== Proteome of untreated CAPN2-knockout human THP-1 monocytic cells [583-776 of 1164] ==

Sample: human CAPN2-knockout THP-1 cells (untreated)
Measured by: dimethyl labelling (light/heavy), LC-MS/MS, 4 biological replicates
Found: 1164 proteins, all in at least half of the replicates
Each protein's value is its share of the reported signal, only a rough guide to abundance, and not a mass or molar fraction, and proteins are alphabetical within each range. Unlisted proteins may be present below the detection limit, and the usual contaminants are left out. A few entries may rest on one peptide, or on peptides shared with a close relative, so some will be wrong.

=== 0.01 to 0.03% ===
ABCE1; ACAT2; ACIN1; ADGRE5; AGPS; AK1/AK5; ALDH2; ANP32E; ASS1; ATP2A2/ATP2A1/ATP2A3; ATP5PD; ATP6V1A; BTF3; CALU; CD44; CD63; CDK6; CEP170.
CHD4/CHD5/CHD3; CLINT1; CLTB; CNPY2; COPB1; COPG1; CTSS; CYRIB; DBN1; DCPS; DCTPP1; DDX46/NUCB1; DEK; DIAPH1; DNAJA1; EIF1AX/EIF1AY; EIF2S3/EIF2S3B; EIF3L.
ELAVL1; EPB41L2; FKBP3; GGCT; GNA11/GNA13/GNA12/…; GRB2; HADHB; HCFC1; HDLBP; HMGB3; HSP90AB4P; HTATSF1; INPP5D; ITGAL; ITGB1; LYAR; MAP4; MAPRE1.
MT-CO2; NCAM1; NDRG1; NEDD8; NSF; NUDT5; OCIAD1; PDHA1/PDHA2; PECAM1; PES1; PITPNB; POGZ; POTEE/POTEI/POTEF/…; PPA2; PRMT1; PRPF8; PRRC2A; PSIP1.
PSMB7; PSMC3; PSMC5/AFG2A; PSMD4; QARS1; RAB5C/RAB5B/RAB5A; RAD23A; RANGAP1; RARS1; RNPEP; RPL26L1/RPL26; RPL38; RTCB; SARNP; SCP2; SEC22B; SLC16A3; SLC25A5/SLC25A31.
SMARCC1; SMC1A; SNRNP200; SNRPD3; SNRPE; SQOR; SRP72; SRRM1; SRSF9; SSRP1; TAF15; TARS1; TCEA1; TOP2B; TPP2; TRIR; U2AF1; U2SURP.
UQCRFS1/UQCRFS1P1; WDR5.

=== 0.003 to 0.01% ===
ACBD3; AHCY; AIFM1; AP3D1; ARF4; ARPC4; ATL3; CAND1.
CDC5L; CLEC11A; CSE1L; CYB5B; DDT; DDX42; DNAJB1; DOCK10.
EFTUD2; EIF2S1; EIF3I; ELOC; ESD; ESYT2; ETFB; FARSB.
FAU; FLNB; GART; GLOD4; GSTM1; HEBP2; IARS1; KCTD12.
LGALS9; LSM2; LYPLA1; M6PR; MANF; MRC2; NAXE; NCF1C/NCF1/NCF1B.
NDUFS1; NOP56; OGFR; PACSIN2; PFDN2; PGLS; PPID; PPIE.
PPP2CA/PPP2CB; PPP2R2A/PPP2R2D/PPP2R2C/…; PPP5C; PRDX5; PRPF40A; PSMB2; PSMB4; RLIG1.
RNASE2; RPA1; RPL13AP3/RPL13A; RPL30; RPL35; RPL35A; RPL36; RPS23.
RPS28; SDHB; SEC31A; SEPTIN7; SF1; SF3A2; SGTA; SMARCA5.
SNX2; SSBP1; SUN2; TMEM43; TMX1; TRIM25; USP5; VAMP8.
WDR77; XPNPEP1; YTHDF3/YTHDF2/YTHDF1; ZC3H18.